Title: Plasmodium falciparum Inorganic anion exchanger, inorganic anion antiporter (PF3D7_1471200)

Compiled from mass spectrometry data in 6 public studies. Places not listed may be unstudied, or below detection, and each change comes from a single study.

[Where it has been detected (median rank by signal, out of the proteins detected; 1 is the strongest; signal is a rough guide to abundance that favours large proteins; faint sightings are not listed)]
- gametocytes: no. 470 of 4300 (1 study)
- stage V gametocytes: no. 600 of 2300 (1 study)
- asexual blood stage (Plasmodium falciparum with Homo sapiens): no. 1200 of 5900 (1 study)
- cultured cells: no. 1000 of 3800 (2 studies, 1000 to 1100)
- cultured cells (Plasmodium falciparum with Homo sapiens): no. 1300 of 2500 (1 study)

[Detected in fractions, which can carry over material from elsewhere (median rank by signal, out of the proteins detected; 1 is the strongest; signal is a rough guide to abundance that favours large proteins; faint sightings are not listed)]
- gametocytes, 25-35% sucrose fraction: no. 41 of 1600 (1 study)
- gametocytes, 35-45% sucrose fraction: no. 180 of 1700 (1 study)
- gametocytes, 45-60% sucrose fraction: no. 200 of 1700 (1 study)